**Escherichia coli yhjG (AsmA family protein YhjG)**

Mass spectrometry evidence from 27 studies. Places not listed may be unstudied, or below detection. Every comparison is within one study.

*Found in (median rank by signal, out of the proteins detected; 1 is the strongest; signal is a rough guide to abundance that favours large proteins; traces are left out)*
* biofilm [rank 610 of 2100 (2 studies, 430 to 800)]
* cultured cells [rank 670 of 2100 (19 studies, middle half 570 to 730)]
* cultured cells (Escherichia coli with Escherichia phage hildybeyeler) [rank 1100 of 2400 (1 study)]

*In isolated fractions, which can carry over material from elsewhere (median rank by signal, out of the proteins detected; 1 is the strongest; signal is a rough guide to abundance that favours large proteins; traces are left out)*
* cultured cells, membrane vesicles, gradient fraction 4 [rank 120 of 2000 (1 study)]
* cultured cells, membrane vesicles, gradient fraction 5 [rank 140 of 2000 (1 study)]
* cultured cells, membrane vesicles, gradient fraction 3 [rank 130 of 1600 (1 study)]
* cultured cells, membrane vesicles, gradient fraction 6 [rank 160 of 2000 (1 study)]
* cultured cells, membrane vesicles, gradient fraction 7 [rank 200 of 2000 (1 study)]
* cultured cells, membranes [rank 190 of 1600 (2 studies, 150 to 220)]
* cultured cells, membrane vesicles, gradient fraction 11 [rank 220 of 1900 (1 study)]
* cultured cells, Tris/Triton X-100-soluble fraction [rank 150 of 820 (1 study)]
* cultured cells, membrane vesicles, gradient fraction 8 [rank 270 of 2000 (1 study)]
* cultured cells, membrane vesicles [rank 240 of 1500 (1 study)]

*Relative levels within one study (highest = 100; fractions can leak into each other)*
* fractions of cultured cells: membrane vesicles, gradient fraction 4 100, membrane vesicles, gradient fraction 3 89, membrane vesicles, gradient fraction 5 83, membrane vesicles, gradient fraction 6 71, down to membrane vesicles 45
* fractions of cultured cells: Tris/Triton X-100-soluble fraction 100, Tris/SDS-soluble fraction 1

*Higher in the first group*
* fur deletion vs wild type, anaerobic growth, in uropathogenic Escherichia coli CFT073 cells grown in MOPS glucose minimal medium: 1.7× (n=3)
* early stationary phase vs exponential phase, in Escherichia coli K-12 DH5α cells grown in M9LB medium: 1.4× (n=3)
* argR deletion vs wild type, both in glucose plus casamino acids, in Escherichia coli BW25113 cells grown in M9 minimal medium: 2× (n=3)

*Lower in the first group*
* periplasmic hGH production (Hbp signal peptide) vs empty vector, in Escherichia coli W3110 Δrha cells carrying a rhamnose-inducible expression vector, grown in LB: quantified only in empty vector (n=3)
* periplasmic hGH production (OmpA signal peptide) vs empty vector, in Escherichia coli W3110 Δrha cells carrying a rhamnose-inducible expression vector, grown in LB: quantified only in empty vector (n=3)
* periplasmic hGH production (PhoA signal peptide) vs empty vector, in Escherichia coli W3110 Δrha cells carrying a rhamnose-inducible expression vector, grown in LB: 2.9× (n=3)
* hfq deletion vs wild type, in Escherichia coli K-12 MG1655 cells grown in Gutnick minimal medium and nitrogen-starved for 24 h: 4.7× (n=3)
* evolved K4Me1 vs K4e parental strain, during mevalonate production, in engineered formatotrophic Escherichia coli K4 strains carrying the mevalonate pathway plasmid: 2.5× (n=4)
* evolved K4Me2 vs K4e parental strain, during mevalonate production, in engineered formatotrophic Escherichia coli K4 strains carrying the mevalonate pathway plasmid: 4.7× (n=4)
* K4M* strain vs K4e parental strain, in engineered formatotrophic Escherichia coli K4 strains: 1.9× (n=3)
* evolved K4Me1 vs K4e parental strain, in engineered formatotrophic Escherichia coli K4 strains: 4.9× (n=3)
* evolved K4Me2 vs K4e parental strain, in engineered formatotrophic Escherichia coli K4 strains: 4× (n=3)
* glucose plus casamino acids vs glucose only, wild type, in Escherichia coli BW25113 cells grown in M9 minimal medium: 1.7× (n=3)

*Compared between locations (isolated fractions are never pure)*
* Tris/Triton X-100-soluble fraction vs Tris-soluble fraction, in Escherichia coli K-12 MG1655 cells grown in LB to early stationary phase: quantified only in Triton-soluble (n=3)